**Homo sapiens Myosin-6 (MYH6)**

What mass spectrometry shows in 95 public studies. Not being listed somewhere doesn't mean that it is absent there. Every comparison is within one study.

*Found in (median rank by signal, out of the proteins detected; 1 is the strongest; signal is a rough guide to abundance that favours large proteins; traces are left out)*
- left atrium | rank 1 of 5300 (1 study)
- right atrium | rank 1 of 5200 (2 studies)
- cardiac microtissue | rank 2 of 3300 (1 study)
- left atrial appendage | rank 2 of 2200 (1 study)
- right atrial appendage | rank 5 of 3900 (1 study)
- stem cell-derived cardiomyocyte aggregates | rank 12 of 4000 (1 study)
- iPSC-derived cardiac cells | rank 21 of 6800 (1 study)
- iPSC-derived cardioids | rank 38 of 4600 (1 study)
- heart | rank 40 of 2800 (5 studies, 24 to 93)
- interventricular septum | rank 84 of 5400 (1 study)
- type 1 skeletal muscle fibers | rank 61 of 1900 (1 study)
- cardiac organoids | rank 100 of 5200 (2 studies, 24 to 180)
- appendix | rank 73 of 2000 (1 study)
- myocardium | rank 94 of 2800 (1 study)
- skeletal muscle | rank 110 of 2100 (12 studies, middle half 69 to 230)
- heart left ventricle | rank 130 of 3100 (5 studies, 57 to 280)
- anus | rank 130 of 2600 (1 study)
- tonsil | rank 120 of 2200 (1 study)
- iPSC-derived cardiomyocytes | rank 150 of 3300 (7 studies, 20 to 1300)
- left ventricle | rank 260 of 5300 (4 studies, 120 to 490)
- feces (microbial community with Homo sapiens) | rank 200 of 3000 (1 study)
- left ventricle myocardium | rank 200 of 2800 (1 study)
- soleus muscle | rank 450 of 4700 (2 studies, 310 to 590)
- articular cartilage | rank 150 of 490 (1 study)
- skeletal muscle fibers | rank 340 of 2200 (7 studies, 120 to 940)
- skull bone marrow | rank 530 of 4300 (1 study)
- mitral valve | rank 390 of 1900 (2 studies, 130 to 660)
- mature monocyte-derived dendritic cells | rank 650 of 3800 (1 study)
- type 2 skeletal muscle fibers | rank 550 of 1900 (1 study)
- HEL cells | rank 1300 of 5500 (1 study)
- muscle-tendon tissue | rank 990 of 3000 (1 study)
- VL-17A cells | rank 1600 of 6100 (1 study)
- monocyte-derived mature dendritic cells | rank 1300 of 3900 (1 study)
- trophectoderm stem cells | rank 1300 of 3000 (1 study)
- B cells | rank 1100 of 2000 (1 study)
- UM-UC-3 cells | rank 1900 of 5200 (1 study)
- monocyte-derived mature dendritic cells (Homo sapiens with Human alphaherpesvirus 1) | rank 1600 of 3900 (1 study)
- monocyte-derived mature dendritic cells (Homo sapiens with Human alphaherpesvirus 2) | rank 1700 of 3900 (1 study)
- decidua | rank 1200 of 1900 (1 study)
- CD8+ T cells | rank 1400 of 2100 (1 study)
- oral squamous cell carcinoma | rank 2100 of 4600 (1 study)
- BT-549 cells | rank 2300 of 4800 (1 study)
- A431 cells | rank 2200 of 4400 (1 study)
- thoracic aorta | rank 3100 of 6800 (1 study)
- astrocytes (Homo sapiens with Severe acute respiratory syndrome coronavirus 2) | rank 2900 of 5600 (1 study)
- mature monocyte-derived dendritic cells (Homo sapiens with human herpesvirus 1) | rank 2400 of 3800 (1 study)
- SEM cells | rank 3600 of 8100 (1 study)
- pelvis bone marrow | rank 3100 of 5500 (1 study)
- mature monocyte-derived dendritic cells (Homo sapiens with human herpesvirus 2) | rank 2600 of 3800 (1 study)
- myotubes | rank 3000 of 4800 (1 study)
- low-grade serous ovarian carcinoma cell lines | rank 3200 of 5500 (1 study)
- astrocytes (Homo sapiens with Human immunodeficiency virus 1 with Severe acute respiratory syndrome coronavirus 2) | rank 3300 of 5600 (1 study)
- midbrain organoids | rank 3700 of 6300 (1 study)
- anterior lens capsule | rank 3400 of 5500 (1 study)
- pelvis | rank 3600 of 5400 (1 study)
- SH-SY5Y cells | rank 4700 of 8700 (1 study)
- MAST109 cells | rank 4700 of 8700 (1 study)
- astrocytes | rank 3800 of 5600 (1 study)
- Mast97 cells | rank 4800 of 8700 (1 study)
- PSN1 cells | rank 5100 of 8900 (1 study)
- KCNR cells | rank 5400 of 8700 (1 study)

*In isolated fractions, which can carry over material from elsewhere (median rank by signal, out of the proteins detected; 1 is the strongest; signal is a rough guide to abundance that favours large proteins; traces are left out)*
- subventricular zone, extracellular matrix | rank 54 of 700 (1 study)
- iPSC-derived cardiomyocytes, culture medium | rank 94 of 1500 (1 study)
- MRC-5 cells, extracellular vesicles | rank 140 of 830 (1 study)
- skeletal muscle, mitochondria-enriched fraction | rank 290 of 1100 (1 study)

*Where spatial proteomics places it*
- endoplasmic reticulum (UniProt gives cytoplasm and myofibril) | Flp-In 293 cells

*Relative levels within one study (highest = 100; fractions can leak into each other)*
- MCF-12F cells mitochondria 100, MDA-MB-231 cells mitochondria 23, T47D cells mitochondria 4

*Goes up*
- human A673 Ewing sarcoma cells with doxycycline-inducible EWSR1-FLI1 shRNA | doxycycline-induced EWSR1-FLI1 knockdown vs untreated | 1.7-fold (n=3)
- primary human brain astrocytes cultured from healthy cortical tissue | SARS-CoV-2 infection vs mock | 2.1-fold (n=3)
- primary human brain astrocytes cultured from healthy cortical tissue | HIV-1 and SARS-CoV-2 co-infection vs mock | 1.5-fold (n=3)
- serum from mothers in a mother-infant cohort | 3 months postpartum vs third trimester of pregnancy | 1.5-fold (n=22)
- human pluripotent stem cell-derived cardiac organoids (DM-matured) with corrected DSP gene | INCB054329 vs vehicle in DSP-corrected organoids | 2-fold (n=4)
- human iPSC-derived cardiomyocytes | day 60 vs day 5 of maturation, wild type | 250-fold (n=3)
- human iPSC-derived cardiomyocytes | day 60 vs day 5 of maturation, cTnC D65A mutant | 15-fold (n=3)
- human pluripotent stem cell-derived 2D cardiomyocytes | MYC-CCNT1 modRNA vs mock transfection, 48 h | 1.6-fold
- formalin-fixed paraffin-embedded kidney explant tissue from humans | diabetic kidney disease vs non-diseased kidney | 1.8-fold (n=5)
- primary human myotubes differentiated in culture from skeletal muscle myoblasts in serum-free medium | IGF1 supplementation vs none, day 5 of differentiation | 1.9-fold (n=4)
- primary human myotubes differentiated in culture from skeletal muscle myoblasts in serum-free medium | IGF1 supplementation vs none, day 10 of differentiation | 2-fold (n=4)
- primary human myotubes differentiated in culture from skeletal muscle myoblasts in serum-free medium | day 10 vs day 1 of differentiation, without IGF1 | 4.3-fold (n=4)
- primary human myotubes differentiated in culture from skeletal muscle myoblasts in serum-free medium | day 10 vs day 1 of differentiation, with IGF1 | 11-fold (n=4)

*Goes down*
- human A431 epidermoid carcinoma cells | gefitinib (48 h) vs untreated, both with control siRNA | 1.4-fold (n=3)
- left ventricular myocardial tissue of human adults | aortic valve stenosis vs mitral valve regurgitation | 1.8-fold (n=17)
- formalin-fixed paraffin-embedded testis biopsies from men with azoospermia | Sertoli cell only syndrome vs obstructive azoospermia with normal spermatogenesis | 2.5-fold (n=9)

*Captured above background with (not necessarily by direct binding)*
- anti-GATA4 pull-downs from nuclear extracts of human iPSC-derived cardiac progenitors | anti-GATA4 pull-down from wild-type vs GATA4-knockout cells | 3.9-fold (n=3)

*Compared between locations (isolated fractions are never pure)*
- Homo sapiens A549 cells | late vs early endosomes, infected without amphotericin B | 2.4-fold higher (n=3)
- Homo sapiens skeletal muscle | type II vs type I fibers, before training | 14-fold lower (n=12)
- Homo sapiens skeletal muscle | type II vs type I fibers, before training | 16-fold lower (n=12)
- Homo sapiens | type 2 vs type 1 fibres, before training | 18-fold lower (n=5)

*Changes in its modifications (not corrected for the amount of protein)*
- K1018 ubiquitylation (GlyGly on lysine) (P13533): left atrial appendage tissue of patients undergoing cardiac valve surgery | atrial fibrillation vs sinus rhythm | 2.8-fold lower (n=3)
- K1109 ubiquitylation (GlyGly on lysine) (P13533): left atrial appendage tissue of patients undergoing cardiac valve surgery | atrial fibrillation vs sinus rhythm | 1.8-fold lower (n=3)
- K1264 ubiquitylation (GlyGly on lysine) (P13533): left atrial appendage tissue of patients undergoing cardiac valve surgery | atrial fibrillation vs sinus rhythm | 2.3-fold lower (n=3)
- K1281 ubiquitylation (GlyGly on lysine) (P13533): left atrial appendage tissue of patients undergoing cardiac valve surgery | atrial fibrillation vs sinus rhythm | 2-fold lower (n=3)
- K1307 ubiquitylation (GlyGly on lysine) (P13533): left atrial appendage tissue of patients undergoing cardiac valve surgery | atrial fibrillation vs sinus rhythm | 2.1-fold lower (n=3)
- K1318 ubiquitylation (GlyGly on lysine) (P13533): left atrial appendage tissue of patients undergoing cardiac valve surgery | atrial fibrillation vs sinus rhythm | 2.6-fold lower (n=3)
- K1326 acetylation (P13533): human HAP1 cells | MS-275 (3 µM, 6 h) vs untreated | 1.6-fold higher (n=3)
- K1412 ubiquitylation (GlyGly on lysine) (P13533): left atrial appendage tissue of patients undergoing cardiac valve surgery | atrial fibrillation vs sinus rhythm | 8.1-fold lower (n=3)
- K1505 ubiquitylation (GlyGly on lysine) (P13533): left atrial appendage tissue of patients undergoing cardiac valve surgery | atrial fibrillation vs sinus rhythm | 2.4-fold lower (n=3)
- K1523 ubiquitylation (GlyGly on lysine) (P13533): left atrial appendage tissue of patients undergoing cardiac valve surgery | atrial fibrillation vs sinus rhythm | 2.1-fold lower (n=3)
- K1530 ubiquitylation (GlyGly on lysine) (P13533): left atrial appendage tissue of patients undergoing cardiac valve surgery | atrial fibrillation vs sinus rhythm | 1.9-fold lower (n=3)
- K1533 ubiquitylation (GlyGly on lysine) (P13533): left atrial appendage tissue of patients undergoing cardiac valve surgery | atrial fibrillation vs sinus rhythm | 1.9-fold lower (n=3)
- K1730 ubiquitylation (GlyGly on lysine) (P13533): left atrial appendage tissue of patients undergoing cardiac valve surgery | atrial fibrillation vs sinus rhythm | 2-fold lower (n=3)
- K1731 ubiquitylation (GlyGly on lysine) (P13533): left atrial appendage tissue of patients undergoing cardiac valve surgery | atrial fibrillation vs sinus rhythm | 2-fold lower (n=3)
- K1833 ubiquitylation (GlyGly on lysine) (P13533): left atrial appendage tissue of patients undergoing cardiac valve surgery | atrial fibrillation vs sinus rhythm | 2.1-fold lower (n=3)
- K1850 ubiquitylation (GlyGly on lysine) (P13533): left atrial appendage tissue of patients undergoing cardiac valve surgery | atrial fibrillation vs sinus rhythm | 2.3-fold lower (n=3)
- K1861 ubiquitylation (GlyGly on lysine) (P13533): left atrial appendage tissue of patients undergoing cardiac valve surgery | atrial fibrillation vs sinus rhythm | 2.3-fold lower (n=3)
- K1932 and/or K1934 ubiquitylation (GlyGly on lysine) (P13533): left atrial appendage tissue of patients undergoing cardiac valve surgery | atrial fibrillation vs sinus rhythm | 3.6-fold lower (n=3)
- K352 ubiquitylation (GlyGly on lysine) (P13533): left atrial appendage tissue of patients undergoing cardiac valve surgery | atrial fibrillation vs sinus rhythm | 1.6-fold lower (n=3)
- K364 ubiquitylation (GlyGly on lysine) (P13533): left atrial appendage tissue of patients undergoing cardiac valve surgery | atrial fibrillation vs sinus rhythm | 1.7-fold lower (n=3)
- K43 ubiquitylation (GlyGly on lysine) (P13533): left atrial appendage tissue of patients undergoing cardiac valve surgery | atrial fibrillation vs sinus rhythm | 2-fold lower (n=3)
- K430 ubiquitylation (GlyGly on lysine) (P13533): left atrial appendage tissue of patients undergoing cardiac valve surgery | atrial fibrillation vs sinus rhythm | 2.7-fold lower (n=3)
- K552 ubiquitylation (GlyGly on lysine) (P13533): left atrial appendage tissue of patients undergoing cardiac valve surgery | atrial fibrillation vs sinus rhythm | 4-fold lower (n=3)
- K560 ubiquitylation (GlyGly on lysine) (P13533): left atrial appendage tissue of patients undergoing cardiac valve surgery | atrial fibrillation vs sinus rhythm | 2.9-fold lower (n=3)
- K566 ubiquitylation (GlyGly on lysine) (P13533): left atrial appendage tissue of patients undergoing cardiac valve surgery | atrial fibrillation vs sinus rhythm | 2.6-fold lower (n=3)
- K58 ubiquitylation (GlyGly on lysine) (P13533): left atrial appendage tissue of patients undergoing cardiac valve surgery | atrial fibrillation vs sinus rhythm | 2.7-fold lower (n=3)
- K599 ubiquitylation (GlyGly on lysine) (P13533): left atrial appendage tissue of patients undergoing cardiac valve surgery | atrial fibrillation vs sinus rhythm | 2.2-fold lower (n=3)
- K612 ubiquitylation (GlyGly on lysine) (P13533): left atrial appendage tissue of patients undergoing cardiac valve surgery | atrial fibrillation vs sinus rhythm | 2-fold lower (n=3)
- K637 ubiquitylation (GlyGly on lysine) (P13533): left atrial appendage tissue of patients undergoing cardiac valve surgery | atrial fibrillation vs sinus rhythm | 2.1-fold lower (n=3)
- K67 ubiquitylation (GlyGly on lysine) (P13533): left atrial appendage tissue of patients undergoing cardiac valve surgery | atrial fibrillation vs sinus rhythm | 2.9-fold lower (n=3)
- K681 ubiquitylation (GlyGly on lysine) (P13533): left atrial appendage tissue of patients undergoing cardiac valve surgery | atrial fibrillation vs sinus rhythm | 2.1-fold lower (n=3)
- K72 ubiquitylation (GlyGly on lysine) (P13533): left atrial appendage tissue of patients undergoing cardiac valve surgery | atrial fibrillation vs sinus rhythm | 2.3-fold lower (n=3)
- K746 ubiquitylation (GlyGly on lysine) (P13533): left atrial appendage tissue of patients undergoing cardiac valve surgery | atrial fibrillation vs sinus rhythm | 1.8-fold lower (n=3)
- K83 ubiquitylation (GlyGly on lysine) (P13533): left atrial appendage tissue of patients undergoing cardiac valve surgery | atrial fibrillation vs sinus rhythm | 2.6-fold lower (n=3)
- K855 ubiquitylation (GlyGly on lysine) (P13533): left atrial appendage tissue of patients undergoing cardiac valve surgery | atrial fibrillation vs sinus rhythm | 1.9-fold lower (n=3)
- K999 ubiquitylation (GlyGly on lysine) (P13533): left atrial appendage tissue of patients undergoing cardiac valve surgery | atrial fibrillation vs sinus rhythm | 1.8-fold lower (n=3)